**Uncharacterized protein YGR130C (YGR130C), Saccharomyces cerevisiae**

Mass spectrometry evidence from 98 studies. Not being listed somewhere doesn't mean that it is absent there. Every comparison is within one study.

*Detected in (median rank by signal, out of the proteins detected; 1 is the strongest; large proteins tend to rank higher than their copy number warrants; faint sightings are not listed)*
* colonies | #320 of 2500 (1 study)
* meiotic cells | #380 of 2600 (1 study)
* cultured cells | #640 of 3000 (84 studies, middle half 480 to 870)

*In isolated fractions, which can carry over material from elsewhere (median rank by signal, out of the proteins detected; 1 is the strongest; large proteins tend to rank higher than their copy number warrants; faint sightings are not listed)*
* cultured cells, crude membranes | #160 of 3500 (1 study)
* cultured cells, chromatin | #210 of 4300 (2 studies, 110 to 310)
* cultured cells, ER membranes, Rtn1 immunoisolation | #330 of 1600 (1 study)
* cultured cells, nucleus | #560 of 3400 (1 study)
* cultured cells, 1,000 g pellet | #710 of 3900 (1 study)
* cultured cells, insoluble fraction | #680 of 3300 (1 study)
* cultured cells, soluble fraction | #620 of 2700 (2 studies, 610 to 640)
* cultured cells, mitochondria | #660 of 3000 (3 studies, 380 to 760)
* cultured cells, 3,000 g pellet | #920 of 3900 (1 study)
* cultured cells, 6,000 g pellet | #1000 of 4000 (1 study)
* cultured cells, 12,000 g pellet | #1000 of 3600 (1 study)

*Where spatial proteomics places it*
* plasma membrane | yeast cells

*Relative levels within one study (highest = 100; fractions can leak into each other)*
* fractions of cultured cells: ER membranes, Rtn1 immunoisolation 100, crude membranes 89, whole 82, carbonate-washed membranes 25
* fractions of cultured cells: 1,000 g pellet 100, 3,000 g pellet 74, 6,000 g pellet 55, cytosol 44, down to 78,000 g pellet 3

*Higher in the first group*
* Saccharomyces cerevisiae cells | 42 °C for 60 min vs 25 °C, Hsf1-depleted Msn2/4-deleted cells | 1.6× (n=3)
* Saccharomyces cerevisiae cells | 37 °C for 60 min vs 25 °C, Hsf1-depleted Msn2/4-deleted cells | 1.7× (n=3)
* diploid SK1 budding yeast cells | 5 h vs 0 h in sporulation medium | 1.5× (n=3)
* diploid SK1 budding yeast cells | 10 h vs 0 h in sporulation medium | 1.9× (n=3)
* high-speed sedimentation fractions of cross-linked lysate of Saccharomyces cerevisiae cells expressing Myc-tagged Tpk3 | heat stress (39 C) vs unstressed, supernatant fraction | 1.8× (n=3)
* Saccharomyces cerevisiae cells | ethanol vs glucose as carbon source, wild type | 1.6× (n=4)
* haploid Saccharomyces cerevisiae cells grown in SCD medium | prior heat shock vs no heat shock, 1 h glucose starvation | 1.8× (n=4)
* haploid Saccharomyces cerevisiae cells grown in SCD medium | prior heat shock vs no heat shock, 20 h glucose starvation | 1.9× (n=4)

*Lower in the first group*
* chromatin fraction of alpha-factor G1-arrested Saccharomyces cerevisiae cells | Zeocin vs untreated, in wild-type cells | 2× (n=3)
* Saccharomyces cerevisiae cells | Hsf1 depletion with Msn2/Msn4 deletion vs wild type, at 37 °C for 60 min | 4.4× (n=3)
* Saccharomyces cerevisiae anchor-away strain cells | Hsf1 depletion with Msn2/Msn4 deletion vs control strain, at 37 °C for 30 min | 2.4× (n=3)
* Saccharomyces cerevisiae anchor-away strain cells | Hsf1 depletion with Msn2/Msn4 deletion vs control strain, at 42 °C for 30 min | 1.8× (n=3)
* Saccharomyces cerevisiae cells | 2 h recovery vs YPE growth, wild type | 1.8× (n=3)
* Saccharomyces cerevisiae W303-derived yeast cells | pho81 deletion vs wild type, both under phosphate starvation | 1.6× (n=3)
* Saccharomyces cerevisiae W303-derived yeast cells | atg13 deletion vs wild type, both under nitrogen starvation | 1.6× (n=3)
* Saccharomyces cerevisiae W303-derived yeast cells | atg13 pho81 double deletion vs wild type, both under nitrogen starvation | 1.6× (n=3)
* mitochondria isolated from Saccharomyces cerevisiae YPH499 cells | 37 °C vs 23 °C in wild type | 2.4× (n=4)
* vacuoles isolated from Saccharomyces cerevisiae cells | vps1 deletion vs wild type | 2.5× (n=3)

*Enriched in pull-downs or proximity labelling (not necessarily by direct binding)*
* Xrn1-TAP affinity purifications from Saccharomyces cerevisiae (BY4741 background) vs total cell extracts of Saccharomyces cerevisiae Xrn1-TAP strain (BY4741 background) | Xrn1-TAP eluate vs total cell extract, post-diauxic shift | 50× (n=3)
* anti-HA immunoprecipitates from isolated mitochondria of Saccharomyces cerevisiae | Aim11-HA pull-down vs empty vector | quantified only in Aim11-HA (n=2)

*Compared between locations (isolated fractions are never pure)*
* Saccharomyces cerevisiae cells expressing Elo3 bait grown in SCD complete medium | Elo3-isolated ER membranes vs whole cell lysate | 2.4× lower (n=3)
* Saccharomyces cerevisiae cells expressing Rtn1 bait grown in SCD complete medium | Rtn1-isolated ER membranes vs whole cell lysate | 2× lower (n=3)

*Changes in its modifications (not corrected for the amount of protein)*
* S249 phosphorylation (P53278): Saccharomyces cerevisiae cells grown in synthetic dextrose complete medium | rim15 deletion vs wild type, both treated with rapamycin for 1 h | 2.7× lower (n=3)
* S249 phosphorylation (P53278): Saccharomyces cerevisiae wild-type cells grown in synthetic dextrose complete medium | nitrogen starvation vs exponential growth, wild type | 1.7× lower (n=6)
* S257 phosphorylation (P53278): Saccharomyces cerevisiae BY4741 cells | starvation vs exponential growth | 6.6× higher (n=2)
* S281 phosphorylation (P53278): Saccharomyces cerevisiae cells grown in SD medium | 8 days of starvation vs exponential growth, both untreated | 22× higher (n=3)
* S281 phosphorylation (P53278): Saccharomyces cerevisiae BY4741 cells | starvation vs exponential growth | 8.2× higher (n=2)
* S284 phosphorylation (P53278): Saccharomyces cerevisiae cells grown in SD medium | 8 days of starvation vs exponential growth, both untreated | 18× higher (n=3)
* S284 phosphorylation (P53278): Saccharomyces cerevisiae BY4741 cells | starvation vs exponential growth | 7.3× higher (n=2)
* S299 phosphorylation (P53278): Saccharomyces cerevisiae wild-type cells grown in synthetic dextrose complete medium | nitrogen starvation vs exponential growth, wild type | 1.7× higher (n=6)
* S308 phosphorylation (P53278): Saccharomyces cerevisiae wild-type cells grown in synthetic dextrose complete medium | nitrogen starvation vs exponential growth, wild type | 1.5× higher (n=6)
* S328 phosphorylation (P53278): Saccharomyces cerevisiae BY4741 cells | starvation vs exponential growth | 4.6× lower (n=2)
* S343 phosphorylation (P53278): Saccharomyces cerevisiae wild-type cells grown in synthetic dextrose complete medium | nitrogen starvation vs exponential growth, wild type | 1.9× lower (n=6)
* S347 phosphorylation (P53278): Saccharomyces cerevisiae cells grown in synthetic dextrose complete medium | rim15 deletion vs wild type, both treated with rapamycin for 1 h | 3.4× lower (n=3)
* S347 phosphorylation (P53278): Saccharomyces cerevisiae wild-type cells grown in synthetic dextrose complete medium | nitrogen starvation vs exponential growth, wild type | 1.7× lower (n=6)
* S347 phosphorylation (P53278): Saccharomyces cerevisiae BY4741 cells | starvation vs exponential growth | 10× lower (n=2)
* S44 phosphorylation (P53278): Saccharomyces cerevisiae wild-type cells grown in synthetic dextrose complete medium | nitrogen starvation vs exponential growth, wild type | 2.3× higher (n=6)
* S480 phosphorylation (P53278): Saccharomyces cerevisiae cells grown in SD medium | 8 days of starvation vs exponential growth, both untreated | quantified only in day 8 untreated (n=3)
* S616 phosphorylation (P53278): Saccharomyces cerevisiae wild-type cells grown in synthetic dextrose complete medium | nitrogen starvation vs exponential growth, wild type | 1.8× higher (n=6)
* S635 phosphorylation (P53278): Saccharomyces cerevisiae wild-type cells grown in synthetic dextrose complete medium | nitrogen starvation vs exponential growth, wild type | 1.8× higher (n=6)
* S803 phosphorylation (P53278): Saccharomyces cerevisiae wild-type cells grown in synthetic dextrose complete medium | nitrogen starvation vs exponential growth, wild type | 1.6× higher (n=6)
* S803 phosphorylation (P53278): Saccharomyces cerevisiae BY4741 cells | starvation vs exponential growth | 6× higher (n=2)
* T278 phosphorylation (P53278): Saccharomyces cerevisiae BY4741 cells | starvation vs exponential growth | 9.1× higher (n=2)
* T342 phosphorylation (P53278): Saccharomyces cerevisiae wild-type cells grown in synthetic dextrose complete medium | nitrogen starvation vs exponential growth, wild type | 2.1× lower (n=6)
* T721 phosphorylation (P53278): Saccharomyces cerevisiae wild-type cells grown in synthetic dextrose complete medium | nitrogen starvation vs exponential growth, wild type | 1.7× higher (n=6)
* T809 phosphorylation (P53278): Saccharomyces cerevisiae wild-type cells grown in synthetic dextrose complete medium | nitrogen starvation vs exponential growth, wild type | 2.3× higher (n=6)
* Y71 phosphorylation (P53278): W303 Saccharomyces cerevisiae cells synchronized in G1 with alpha factor and released | nocodazole mitotic arrest (90 min) vs early S-phase (30 min) after release from G1 | 1.4× lower (n=3)